## LOC100283284, Cysteine protease 1 in Zea mays [K7TP58]

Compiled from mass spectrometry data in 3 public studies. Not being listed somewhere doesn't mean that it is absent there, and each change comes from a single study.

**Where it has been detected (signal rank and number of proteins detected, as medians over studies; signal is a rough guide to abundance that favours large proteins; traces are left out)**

root  no. 44 of 1000 (2 studies, 37 to 52)
leaf  no. 240 of 1400 (2 studies, 190 to 290)

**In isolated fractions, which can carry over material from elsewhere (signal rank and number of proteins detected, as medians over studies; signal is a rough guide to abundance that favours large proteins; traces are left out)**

root, soluble fraction  no. 120 of 1100 (1 study)

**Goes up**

low nitrogen (10% N) vs high nitrogen (100% N), in roots of popcorn inbred line P2 (high nitrogen use efficiency) at V6 stage: 1.8× (n=3)

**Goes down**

PEG osmotic stress vs control in tolerant line, in leaves of popcorn maize seedlings of the osmotic-tolerant inbred line 1824-2: 2.7× (n=3)
PEG osmotic stress vs control in sensitive line, in leaves of popcorn maize seedlings of the osmotic-sensitive inbred line 1877-3: 2.6× (n=3)